Saccharomyces cerevisiae FKS1 (1,3-beta-glucan synthase component FKS1)

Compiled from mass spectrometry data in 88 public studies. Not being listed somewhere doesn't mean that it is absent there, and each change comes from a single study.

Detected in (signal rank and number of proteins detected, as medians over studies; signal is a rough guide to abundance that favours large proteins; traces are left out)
cultured cells [no. 380 of 3100 (73 studies, middle half 290 to 650)]
colonies [no. 1300 of 2500 (1 study)]

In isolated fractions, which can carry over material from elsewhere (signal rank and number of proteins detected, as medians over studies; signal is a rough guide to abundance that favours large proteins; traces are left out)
cultured cells, vacuolar membrane [no. 7 of 2600 (1 study)]
cultured cells, pellet fraction (high molecular weight complexes) [no. 10 of 830 (1 study)]
cultured cells, insoluble fraction [no. 57 of 3000 (2 studies, 35 to 79)]
cultured cells, ribosomes [no. 53 of 1900 (1 study)]
cultured cells, ER membranes, Elo3 immunoisolation [no. 73 of 2100 (1 study)]
cultured cells, chromatin [no. 110 of 4300 (2 studies, 82 to 150)]
cultured cells, carbonate-washed membranes [no. 98 of 2900 (1 study)]
cultured cells, 12,000 g pellet [no. 110 of 3600 (1 study)]
cultured cells, 6,000 g pellet [no. 140 of 4000 (1 study)]
cultured cells, 24,000 g pellet [no. 140 of 3400 (1 study)]
cultured cells, vacuoles [no. 120 of 1200 (3 studies, 100 to 230)]
cultured cells, 1,000 g pellet [no. 220 of 3900 (1 study)]
cultured cells, 3,000 g pellet [no. 240 of 3900 (1 study)]
cultured cells, monosome fraction F1 [no. 140 of 1000 (1 study)]
cultured cells, 78,000 g pellet [no. 260 of 2800 (1 study)]
cultured cells, ER membranes, Rtn1 immunoisolation [no. 220 of 1600 (1 study)]
cultured cells, nucleus [no. 320 of 3400 (2 studies, 24 to 610)]
cultured cells, polysome fraction F2 (disomes) [no. 170 of 920 (1 study)]
cultured cells, crude membranes [no. 340 of 3500 (1 study)]
cultured cells, polysome fraction F3 [no. 210 of 840 (1 study)]
cultured cells, mitochondria [no. 560 of 3500 (2 studies, 130 to 980)]

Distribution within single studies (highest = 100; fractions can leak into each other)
fractions of cultured cells: ER membranes, Rtn1 immunoisolation 100, carbonate-washed membranes 72, crude membranes 34, whole 13
fractions of cultured cells: 12,000 g pellet 100, 24,000 g pellet 87, 6,000 g pellet 79, 1,000 g pellet 64, down to cytosol 1

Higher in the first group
30 min recovery vs YPE growth, wild type, in Saccharomyces cerevisiae cells: 1.7-fold (n=3)
2 h recovery vs YPE growth, wild type, in Saccharomyces cerevisiae cells: 2.4-fold (n=3)

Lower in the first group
37 °C for 30 min vs 25 °C, in Saccharomyces cerevisiae cultures (total lysate): 1.8-fold (n=3)
42 °C for 30 min vs 25 °C, in Saccharomyces cerevisiae cultures (total lysate): 2-fold (n=3)
42 °C for 30 min then recovery at 25 °C vs 25 °C, in soluble fraction of Saccharomyces cerevisiae cultures: 2.7-fold (n=3)
nitrogen limitation (C/N 50) vs carbon limitation, in Saccharomyces cerevisiae chemostat cultures at dilution rate 0.2 per hour: 1.3-fold (n=2)
Zeocin vs untreated, in wild-type cells, in chromatin fraction of alpha-factor G1-arrested Saccharomyces cerevisiae cells: 1.3-fold (n=3)
42 °C for 60 min vs 25 °C, wild type, in Saccharomyces cerevisiae cells: 2.5-fold (n=3)
42 °C for 60 min vs 25 °C, Hsf1-depleted Msn2/4-deleted cells, in Saccharomyces cerevisiae cells: 2-fold (n=3)
37 °C for 60 min vs 25 °C, Hsf1-depleted Msn2/4-deleted cells, in Saccharomyces cerevisiae cells: 1.9-fold (n=3)
41°C for 4 h vs 25°C, in wild-type, in Saccharomyces cerevisiae BY4741 cells grown in YPD: 2-fold (n=3)
desiccated and rehydrated soluble fraction vs total lysate, in clarified lysate of Saccharomyces cerevisiae BY4742 cells from log-phase culture: 2.2-fold (n=3)
ethanol vs glucose as carbon source, wild type, in Saccharomyces cerevisiae cells: 2.7-fold (n=4)
prior heat shock vs no heat shock, 1 h glucose starvation, in haploid Saccharomyces cerevisiae cells grown in SCD medium: 2-fold (n=4)
prior heat shock vs no heat shock, 20 h glucose starvation, in haploid Saccharomyces cerevisiae cells grown in SCD medium: 2.5-fold (n=4)
prior heat shock vs no heat shock, 1 h glucose starvation with antimycin A, in haploid Saccharomyces cerevisiae cells grown in SCD medium: 1.6-fold (n=4)

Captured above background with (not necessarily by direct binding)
eGFP-Atg8 pull-down (wild-type Ede1) vs untagged control, in anti-GFP pull-downs from rapamycin-treated Saccharomyces cerevisiae cells: 2.7-fold (n=4)
intermembrane space APEX vs no APEX, wild type, in streptavidin pull-downs of biotinylated proteins from isolated mitochondria of Saccharomyces cerevisiae: quantified only in WT IMS-APEX (n=4)

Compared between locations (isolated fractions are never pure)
pellet vs supernatant fraction, unstressed, in high-speed sedimentation fractions of cross-linked lysate of Saccharomyces cerevisiae cells expressing Myc-tagged Tpk3: 7.6-fold higher (n=3)
Elo3-isolated ER membranes vs whole cell lysate, in Saccharomyces cerevisiae cells expressing Elo3 bait grown in SCD complete medium: 16-fold higher (n=3)
Rtn1-isolated ER membranes vs whole cell lysate, in Saccharomyces cerevisiae cells expressing Rtn1 bait grown in SCD complete medium: 14-fold higher (n=3)

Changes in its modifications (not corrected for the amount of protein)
T269 and/or T272 phosphorylation (P38631): starvation vs exponential growth, in Saccharomyces cerevisiae BY4741 cells: quantified only in Exponential (n=2)